Fecal metabolites of male Swiss Webster mice mono-colonized with Citrobacter portucalensis for nine days

Germ-free male Swiss Webster mice were colonized with Citrobacter portucalensis, a facultatively anaerobic enterobacterium, and feces were collected nine days later. The mice ate standard chow. Metabolites were identified against a library of authentic standards designed to capture products of gut-microbial metabolism.

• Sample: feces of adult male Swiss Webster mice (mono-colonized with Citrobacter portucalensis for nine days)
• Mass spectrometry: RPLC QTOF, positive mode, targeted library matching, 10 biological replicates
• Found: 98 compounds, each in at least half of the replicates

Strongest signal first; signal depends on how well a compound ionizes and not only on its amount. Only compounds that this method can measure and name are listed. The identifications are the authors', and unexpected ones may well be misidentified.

• Phenylalanine
• Choline
• 5-Aminopentanoic acid or Valine
• Creatinine
• Proline
• Arginine
• Tryptophan
• Allo-isoleucine or Isoleucine [seen in 5 of 10]
• Alanine or Beta-Alanine or Sarcosine
• Creatine
• Lysine
• Tyrosine [seen in 5 of 10]
• 4-Hydroxyproline or 5-Aminolevulinic acid [seen in 5 of 10]
• Glutamic acid or N-Methyl-aspartic acid
• Histidine
• Methionine [seen in 5 of 10]
• Glutamine
• Deoxycarnitine
• Betaine
• Hexose phosphate
• Aspartic acid
• 2-Aminoadipic acid
• N6,N6,N6-Trimethyllysine
• Glycerophosphocholine
• Putrescine
• Hypoxanthine
• Serine
• Valine [seen in 5 of 10]
• 1-Aminocyclopropane-1-carboxylic acid
• Methylnicotinic acid
• CAR 12:0
• N-Acetyllysine [seen in 5 of 10]
• 1,6-Anhydroglucose
• Allantoin
• Nicotinic acid or Picolinic acid
• Pyridoxamine
• Hexosamine
• Asparagine
• Carnitine
• Citrulline
• 1-Methylnicotinamide
• Homocitrulline
• Agmatine
• Cadaverine
• N-Acetylputrescine [seen in 5 of 10]
• 1,3-Diaminopropane [seen in 5 of 10]
• 5-Hydroxyindoleacetic acid
• Aminobutyric acid
• Spermidine
• Maltotriose or Raffinose
• Sphinganine [seen in 5 of 10]
• CAR 10:0
• Pyridoxine
• Pantothenic acid [seen in 5 of 10]
• 4-Guanidinobutanoic acid
• Trigonelline
• Riboflavin
• Ornithine
• Deoxycytidine
• 3-Hydroxypropionic acid
• Gluconolactone or Gulonic acid gamma-lactone [seen in 5 of 10]
• 5-Methylcytosine
• Adenosine
• 2,6-Dimethoxybenzoic acid
• Hexose
• 5-Hydroxytryptophan
• CAR 8:0
• Galactitol or Mannitol
• N-Acetylasparagine [seen in 5 of 10]
• 5'-Methylthioadenosine
• Cinnamoylglycine
• Uridine [seen in 5 of 10]
• Phenylpropiolic acid [seen in 5 of 10]
• Isovalerylglycine [seen in 5 of 10]
• Fumaric acid [seen in 5 of 10]
• Cystine
• Suberic acid [seen in 5 of 10]
• Norepinephrine [seen in 5 of 10]
• N-Acetylglutamic acid [seen in 5 of 10]
• Taurine [seen in 5 of 10]
• 5-Hydroxylysine [seen in 5 of 10]
• Indolelactic acid [seen in 5 of 10]
• N-Acetylleucine [seen in 5 of 10]
• O-Acetylserine [seen in 5 of 10]
• Cytosine [seen in 5 of 10]
• Rhamnose or Fucose
• Cytidine [seen in 5 of 10]
• Aspartyl-phenylalanine [seen in 5 of 10]
• CAR 3:0 [seen in 5 of 10]
• N-Acetylphenylalanine [seen in 5 of 10]
• Arabitol or Xylitol [seen in 5 of 10]
• Erythritol or Threitol [seen in 5 of 10]
• Disaccharide [seen in 7 of 10]
• Coproporphyrin III [seen in 5 of 10]
• 4-Pyridoxic acid [seen in 5 of 10]
• 2-(4-Hydroxyphenyl)propionic acid [seen in 5 of 10]
• AICAR [seen in 5 of 10]
• Glucosamine 6-phosphate [seen in 5 of 10]

Polyamines and related amines are also detected, including putrescine, cadaverine, agmatine and 1,3-diaminopropane.